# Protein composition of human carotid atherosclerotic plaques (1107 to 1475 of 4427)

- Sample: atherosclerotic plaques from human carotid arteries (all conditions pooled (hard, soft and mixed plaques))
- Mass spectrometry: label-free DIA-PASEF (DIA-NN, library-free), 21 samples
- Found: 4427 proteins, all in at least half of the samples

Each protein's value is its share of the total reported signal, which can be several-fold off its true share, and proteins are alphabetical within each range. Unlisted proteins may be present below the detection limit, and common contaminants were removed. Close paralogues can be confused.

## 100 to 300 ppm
S-adenosylhomocysteine hydrolase-like protein 1 (AHCYL1); Aflatoxin B1 aldehyde reductase member 2 (AKR7A2); Fructose-bisphosphate aldolase C (ALDOC); Annexin A3 (ANXA3); Sodium/potassium-transporting ATPase subunit beta-3 (ATP1B3); Plasma membrane calcium-transporting ATPase 4 (ATP2B4); V-type proton ATPase subunit G 1 (ATP6V1G1); Calpain small subunit 1 (CAPNS1); Caveolae-associated protein 2 (CAVIN2); CCN family member 2 (CCN2).
Chromodomain-helicase-DNA-binding protein 4 (CHD4); Chloride intracellular channel protein 2 (CLIC2); Collagen alpha-1(X) chain (COL10A1); Copine-3 (CPNE3); Probable serine carboxypeptidase CPVL (CPVL); Exportin-2 (CSE1L); Plasma membrane ascorbate-dependent reductase CYBRD1 (CYBRD1); Sterol 26-hydroxylase, mitochondrial (CYP27A1); Probable ATP-dependent RNA helicase DDX6 (DDX6); Erlin-2 (ERLIN2).
Eukaryotic peptide chain release factor subunit 1 (ETF1); Prolyl endopeptidase FAP (FAP); Phenylalanine--tRNA ligase alpha subunit (FARSA); Ficolin-3 (FCN3); Fetuin-B (FETUB); Peptidyl-prolyl cis-trans isomerase FKBP9 (FKBP9); Grancalcin (GCA); Rab GDP dissociation inhibitor alpha (GDI1); Mannose-1-phosphate guanylyltransferase catalytic subunit beta (GMPPB); Aspartate aminotransferase, mitochondrial (GOT2).
Growth factor receptor-bound protein 2 (GRB2); Heterogeneous nuclear ribonucleoprotein A/B (HNRNPAB); L-amino-acid oxidase (IL4I1); Inositol-3-phosphate synthase 1 (ISYNA1); Integrin alpha-7 (ITGA7); Kinesin-like protein KIF13B (KIF13B); Ragulator complex protein LAMTOR2 (LAMTOR2); Ragulator complex protein LAMTOR4 (LAMTOR4); Beta-1,3-N-acetylglucosaminyltransferase lunatic fringe (LFNG); MAM domain-containing protein 2 (MAMDC2).
Dual specificity mitogen-activated protein kinase kinase 1 (MAP2K1); Calcium uniporter protein, mitochondrial (MCU); Monoglyceride lipase (MGLL); Prolyl 3-hydroxylase 1 (P3H1); Inorganic pyrophosphatase (PPA1); Proteasome subunit alpha type-6 (PSMA6); 26S proteasome non-ATPase regulatory subunit 5 (PSMD5); Prostaglandin-H2 D-isomerase (PTGDS); Ras-related protein Rab-1B (RAB1B); Small ribosomal subunit protein eS21 (RPS21).
Small COPII coat GTPase SAR1A (SAR1A); Protein transport protein Sec31A (SEC31A); Histone-lysine N-methyltransferase SETD7 (SETD7); Sex hormone-binding globulin (SHBG); Small nuclear ribonucleoprotein Sm D2 (SNRPD2); Serine/arginine-rich splicing factor 1 (SRSF1); Translocon-associated protein subunit delta (SSR4); Stomatin-like protein 2, mitochondrial (STOML2); Syntaxin-7 (STX7); Synaptopodin-2 (SYNPO2).
Thioredoxin domain-containing protein 17 (TXNDC17); Vacuolar protein sorting-associated protein VTA1 homolog (VTA1).

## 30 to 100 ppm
BRISC complex subunit Abraxas 2 (ABRAXAS2); 3-ketoacyl-CoA thiolase, peroxisomal (ACAA1); Medium-chain specific acyl-CoA dehydrogenase, mitochondrial (ACADM); Cytoplasmic aconitate hydratase (ACO1); Acyl-coenzyme A thioesterase 9, mitochondrial (ACOT9); Lysosomal acid phosphatase (ACP2); Long-chain-fatty-acid--CoA ligase 1 (ACSL1); Adenosine deaminase 2 (ADA2); Adhesion G protein-coupled receptor E5 (ADGRE5); Adenosine kinase (ADK); Proteasomal ubiquitin receptor ADRM1 (ADRM1); Adenylosuccinate synthetase isozyme 1 (ADSS1); Allograft inflammatory factor 1 (AIF1); AH receptor-interacting protein (AIP); Adenylate kinase 2, mitochondrial (AK2); GTP:AMP phosphotransferase AK3, mitochondrial (AK3); 4-trimethylaminobutyraldehyde dehydrogenase (ALDH9A1); Anoctamin-6 (ANO6); AP-1 complex subunit beta-1 (AP1B1); AP-2 complex subunit alpha-2 (AP2A2); Acylamino-acid-releasing enzyme (APEH); Amyloid-beta precursor protein (APP); Aquaporin-1 (AQP1); Coatomer subunit delta (ARCN1).
Splicing regulator ARVCF (ARVCF); Argininosuccinate synthase (ASS1); Ubiquitin-like-conjugating enzyme ATG3 (ATG3); ATP synthase F(1) complex subunit delta, mitochondrial (ATP5F1D); ATP synthase F(0) complex subunit g, mitochondrial (ATP5MG); Renin receptor (ATP6AP2); V-type proton ATPase subunit B, brain isoform (ATP6V1B2); V-type proton ATPase subunit E 1 (ATP6V1E1); Bleomycin hydrolase (BLMH); Bactericidal permeability-increasing protein (BPI); Calcium-binding protein 39 (CAB39); Voltage-dependent calcium channel subunit alpha-2/delta-1 (CACNA2D1); Calcyclin-binding protein (CACYBP); Calcium/calmodulin-dependent protein kinase type II subunit delta (CAMK2D); Adenylyl cyclase-associated protein 2 (CAP2); F-actin-capping protein subunit alpha-1 (CAPZA1); Cysteine--tRNA ligase, cytoplasmic (CARS1); CCN family member 3 (CCN3); CD209 antigen (CD209); Cytoskeleton-associated protein 5 (CKAP5); C-type lectin domain family 11 member A (CLEC11A); Clathrin light chain A (CLTA); Collagen alpha-1(XI) chain (COL11A1); Collagen alpha-1(II) chain (COL2A1).
Coatomer subunit epsilon (COPE); COP9 signalosome complex subunit 3 (COPS3); COP9 signalosome complex subunit 6 (COPS6); Coatomer subunit zeta-1 (COPZ1); Copine-1 (CPNE1); Carboxypeptidase Q (CPQ); Adapter molecule crk (CRK); Chondroitin sulfate proteoglycan 4 (CSPG4); Catenin delta-1 (CTNND1); Dipeptidyl peptidase 1 (CTSC); NADPH oxidase 2 (CYBB); Cytochrome c1, heme protein, mitochondrial (CYC1); Cytoplasmic FMR1-interacting protein 1 (CYFIP1); Dystroglycan 1 (DAG1); Acyl-CoA-binding protein (DBI); Dynactin subunit 3 (DCTN3); DNA damage-binding protein 1 (DDB1); Probable ATP-dependent RNA helicase DDX17 (DDX17); Spliceosome RNA helicase DDX39B (DDX39B); ATP-dependent RNA helicase DDX3X (DDX3X/DDX3Y); ATP-dependent RNA helicase A (DHX9); Dihydrolipoyllysine-residue acetyltransferase component of pyruvate dehydrogenase complex, mitochondrial (DLAT); Dynein light chain roadblock-type 1 (DYNLRB1); Delta(3,5)-Delta(2,4)-dienoyl-CoA isomerase, mitochondrial (ECH1).
EH domain-containing protein 1 (EHD1); Eukaryotic translation initiation factor 3 subunit F (EIF3F); Eukaryotic translation initiation factor 4 gamma 2 (EIF4G2); Elongin-B (ELOB); Echinoderm microtubule-associated protein-like 2 (EML2); Endonuclease domain-containing 1 protein (ENDOD1); Protein 4.2 (EPB42); Mammalian ependymin-related protein 1 (EPDR1); Endoplasmic reticulum aminopeptidase 1 (ERAP1); ERO1-like protein alpha (ERO1A); Extended synaptotagmin-2 (ESYT2); Persulfide dioxygenase ETHE1, mitochondrial (ETHE1); Ezrin (EZR); Coagulation factor V (F5); Fumarylacetoacetase (FAH); Protein NOXP20 (FAM114A1); Ubiquitin-like FUBI-ribosomal protein eS30 fusion protein (FAU); rRNA 2'-O-methyltransferase fibrillarin (FBL); High affinity immunoglobulin epsilon receptor subunit gamma (FCER1G); Ficolin-2 (FCN2); Fibroblast growth factor 7 (FGF7); Fibroleukin (FGL2); Mitochondrial fission 1 protein (FIS1); Peptidyl-prolyl cis-trans isomerase FKBP4 (FKBP4).
Flotillin-2 (FLOT2); Tissue alpha-L-fucosidase (FUCA1); Galactokinase (GALK1); Galactose mutarotase (GALM); Trifunctional purine biosynthetic protein adenosine-3 (GART); 1,4-alpha-glucan-branching enzyme (GBE1); Guanylate-binding protein 1 (GBP1); GDP-L-fucose synthase (GFUS); Beta-galactosidase (GLB1); Golgi-associated plant pathogenesis-related protein 1 (GLIPR2); Glyoxalase domain-containing protein 4 (GLOD4); Glucosamine-6-phosphate deaminase 1 (GNPDA1); Glypican-4 (GPC4); Glycerol-3-phosphate dehydrogenase, mitochondrial (GPD2); Glutathione synthetase (GSS); Glutathione S-transferase kappa 1 (GSTK1); Glutathione S-transferase Mu 3 (GSTM3); Glutathione S-transferase theta-1 (GSTT1); Histone H2A type 2-B (H2AC21); Hydroxyacyl-coenzyme A dehydrogenase, mitochondrial (HADH); Hydroxyacylglutathione hydrolase, mitochondrial (HAGH); Haloacid dehalogenase-like hydrolase domain-containing protein 2 (HDHD2); Vigilin (HDLBP); 3-hydroxyisobutyryl-CoA hydrolase, mitochondrial (HIBCH).
Hexokinase-3 (HK3); HLA class II histocompatibility antigen, DQ alpha 1 chain (HLA-DQA1); Heme oxygenase 1 (HMOX1); Histamine N-methyltransferase (HNMT); Heterogeneous nuclear ribonucleoprotein F (HNRNPF); Isoleucine--tRNA ligase, cytoplasmic (IARS1); Isocitrate dehydrogenase [NADP], mitochondrial (IDH2); Isocitrate dehydrogenase [NAD] subunit gamma, mitochondrial (IDH3G); Cation-independent mannose-6-phosphate receptor (IGF2R); Insulin-like growth factor-binding protein 4 (IGFBP4); Immunoglobulin heavy variable 1-2 (IGHV1-2); Immunoglobulin heavy variable 3-49 (IGHV3-49); Immunoglobulin heavy variable 3-64 (IGHV3-64); Immunoglobulin heavy variable 6-1 (IGHV6-1); Interleukin-18 (IL18); Interleukin enhancer-binding factor 2 (ILF2); Importin-7 (IPO7); Ras GTPase-activating-like protein IQGAP2 (IQGAP2); IST1 homolog (IST1); Integrin beta-3 (ITGB3); Kinesin light chain 1 (KLC1); Kinectin (KTN1); Leukocyte cell-derived chemotaxin-2 (LECT2); LEM domain-containing protein 2 (LEMD2).
Lysosomal acid lipase/cholesteryl ester hydrolase (LIPA); Vesicular integral-membrane protein VIP36 (LMAN2); Lamin-B2 (LMNB2); Leucyl-cystinyl aminopeptidase (LNPEP); Endoplasmic reticulum junction formation protein lunapark (LNPK); Leucine-rich repeat-containing protein 59 (LRRC59); Leucine-rich repeat serine/threonine-protein kinase 1 (LRRK1); Lymphocyte-specific protein 1 (LSP1); Mannosyl-oligosaccharide 1,2-alpha-mannosidase IA (MAN1A1); Mesencephalic astrocyte-derived neurotrophic factor (MANF); Microtubule-associated protein RP/EB family member 2 (MAPRE2); Myristoylated alanine-rich C-kinase substrate (MARCKS); Mannan-binding lectin serine protease 1 (MASP1); Microfibrillar-associated protein 2 (MFAP2); MICAL-like protein 2 (MICALL2); GATOR2 complex protein MIOS (MIOS); Malectin (MLEC); 72 kDa type IV collagenase (MMP2); Mannosyl-oligosaccharide glucosidase (MOGS); 55 kDa erythrocyte membrane protein (MPP1); Myosin phosphatase Rho-interacting protein (MPRIP); Mitochondrial amidoxime reducing component 2 (MTARC2); Mitochondrial carrier homolog 1 (MTCH1); Mitochondrial carrier homolog 2 (MTCH2).
Protein LYRIC (MTDH); Marginal zone B- and B1-cell-specific protein (MZB1); Nascent polypeptide-associated complex subunit alpha, muscle-specific form (NACA); NAD kinase 2, mitochondrial (NADK2); Nucleosome assembly protein 1-like 4 (NAP1L4); Nicotinate phosphoribosyltransferase (NAPRT); Asparagine--tRNA ligase, cytoplasmic (NARS1); Protein NDRG1 (NDRG1); NADH dehydrogenase [ubiquinone] 1 alpha subcomplex subunit 13 (NDUFA13); Omega-amidase NIT2 (NIT2); NAD(P) transhydrogenase, mitochondrial (NNT); Non-POU domain-containing octamer-binding protein (NONO); 28S rRNA (cytosine(4447)-C(5))-methyltransferase (NOP2); NPC intracellular cholesterol transporter 1 (NPC1); N-acetylneuraminate lyase (NPL); Cytosolic Fe-S cluster assembly factor NUBP2 (NUBP2); Nucleobindin-2 (NUCB2); 2-oxoglutarate dehydrogenase complex component E1 (OGDH); Olfactomedin-like protein 1 (OLFML1); Olfactomedin-like protein 3 (OLFML3); Optineurin (OPTN); Protein OS-9 (OS9); Osteoclast-stimulating factor 1 (OSTF1); Ubiquitin thioesterase OTUB1 (OTUB1).
Serine/threonine-protein kinase OSR1 (OXSR1); Protein kinase C and casein kinase substrate in neurons protein 2 (PACSIN2); Platelet-activating factor acetylhydrolase IB subunit alpha1 (PAFAH1B3); Propionyl-CoA carboxylase beta chain, mitochondrial (PCCB); Proliferating cell nuclear antigen (PCNA); Pyruvate dehydrogenase E1 component subunit beta, mitochondrial (PDHB); Xaa-Pro dipeptidase (PEPD); Profilin-2 (PFN2); Glucose 1,6-bisphosphate synthase (PGM2L1); D-3-phosphoglycerate dehydrogenase (PHGDH); 14 kDa phosphohistidine phosphatase (PHPT1); Phosphatidylinositol 5-phosphate 4-kinase type-2 alpha (PIP4K2A); Platelet-activating factor acetylhydrolase (PLA2G7); Multifunctional procollagen lysine hydroxylase and glycosyltransferase LH3 (PLOD3); Proteolipid protein 2 (PLP2); Purine nucleoside phosphorylase (PNP); Calcium-independent phospholipase A2-gamma (PNPLA8); Inorganic pyrophosphatase 2, mitochondrial (PPA2); Bone marrow proteoglycan (PRG2); Proteoglycan 4 (PRG4); Protein arginine N-methyltransferase 1 (PRMT1); Myeloblastin (PRTN3); Proteasome subunit alpha type-3 (PSMA3); Proteasome subunit beta type-4 (PSMB4).
26S proteasome regulatory subunit 7 (PSMC2); 26S proteasome regulatory subunit 8 (PSMC5); 26S proteasome regulatory subunit 10B (PSMC6); 26S proteasome non-ATPase regulatory subunit 1 (PSMD1); 26S proteasome non-ATPase regulatory subunit 12 (PSMD12); 26S proteasome non-ATPase regulatory subunit 2 (PSMD2); Polypyrimidine tract-binding protein 2 (PTBP2); Prostaglandin E synthase 2 (PTGES2); Glutamine--tRNA ligase (QARS1); Ras-related protein Rab-23 (RAB23); Ras-related protein Rab-31 (RAB31); Ras-related protein Rab-8A (RAB8A); Ras-related protein Rap-2b (RAP2B); Retinoic acid receptor responder protein 2 (RARRES2); Arginine--tRNA ligase, cytoplasmic (RARS1); RNA-binding motif protein, X chromosome (RBMX/RBMXL1); ATP-dependent DNA helicase Q1 (RECQL); Reticulophagy regulator 3 (RETREG3); GTP-binding protein Rheb (RHEB); Regulator of microtubule dynamics protein 3 (RMDN3); Eosinophil cationic protein (RNASE3); Protein XRP2 (RP2); Large ribosomal subunit protein uL22 (RPL17); Large ribosomal subunit protein eL19 (RPL19).
Large ribosomal subunit protein eL21 (RPL21); Large ribosomal subunit protein eL42 (RPL36A/RPL36AL); Large ribosomal subunit protein uL18 (RPL5); Large ribosomal subunit protein P1 (RPLP1); Small ribosomal subunit protein eS19 (RPS19); Small ribosomal subunit protein uS7 (RPS5); Ras-related GTP-binding protein C (RRAGC); Ribonucleoside-diphosphate reductase subunit M2 B (RRM2B); RuvB-like 1 (RUVBL1); Succinate dehydrogenase [ubiquinone] flavoprotein subunit, mitochondrial (SDHA); Septin-10 (SEPTIN10); Plasminogen activator inhibitor 1 (SERPINE1); Protein SET (SET); Splicing factor 3B subunit 3 (SF3B3); Delta-sarcoglycan (SGCD); Endophilin-B2 (SH3GLB2); Monocarboxylate transporter 4 (SLC16A3); Tricarboxylate transport protein, mitochondrial (SLC25A1); SLC35A4 upstream open reading frame protein (SLC35A4); Beta-1-syntrophin (SNTB1); Beta-2-syntrophin (SNTB2); Sorting nexin-12 (SNX12); Sorting nexin-5 (SNX5); Sorting nexin-6 (SNX6).
Sorting nexin-8 (SNX8); Sorting nexin-9 (SNX9); C-Jun-amino-terminal kinase-interacting protein 4 (SPAG9); Signal recognition particle 14 kDa protein (SRP14); Signal transducer and activator of transcription 1-alpha/beta (STAT1); Signal transducer and activator of transcription 3 (STAT3); Double-stranded RNA-binding protein Staufen homolog 1 (STAU1); Syntaxin-binding protein 3 (STXBP3); Extracellular sulfatase Sulf-1 (SULF1); Nesprin-1 (SYNE1); Synemin (SYNM); Tax1-binding protein 3 (TAX1BP3); Tubulin-folding cofactor B (TBCB); Transferrin receptor protein 1 (TFRC); Metalloproteinase inhibitor 2 (TIMP2); Tight junction protein 2 (TJP2); Protein kish-A (TMEM167A); Tropomodulin-1 (TMOD1); Lamina-associated polypeptide 2, isoform alpha (TMPO); Thiol S-methyltransferase TMT1A (TMT1A); Protein disulfide-isomerase TMX3 (TMX3); Torsin-1A-interacting protein 1 (TOR1AIP1); Translationally-controlled tumor protein (TPT1); Transformer-2 protein homolog beta (TRA2B).
Transient receptor potential cation channel subfamily V member 2 (TRPV2); Twinfilin-1 (TWF1); Thioredoxin reductase 1, cytoplasmic (TXNRD1); Splicing factor U2AF 65 kDa subunit (U2AF2); Ubiquitin carboxyl-terminal hydrolase isozyme L1 (UCHL1); E3 UFM1-protein ligase 1 (UFL1); Ubiquitin-fold modifier 1 (UFM1); Cytochrome b-c1 complex subunit 1, mitochondrial (UQCRC1); Cytochrome b-c1 complex subunit 2, mitochondrial (UQCRC2); Ubiquitin carboxyl-terminal hydrolase 7 (USP7); Vesicle-associated membrane protein-associated protein A (VAPA); Valine--tRNA ligase (VARS1); Vascular cell adhesion protein 1 (VCAM1); Intermembrane lipid transfer protein VPS13C (VPS13C); Vacuolar protein sorting-associated protein 26A (VPS26A); Vacuolar protein sorting-associated protein 4A (VPS4A); Tryptophan--tRNA ligase, cytoplasmic (WARS1); Actin-binding protein WASF2 (WASF2); CAAX prenyl protease 1 homolog (ZMPSTE24).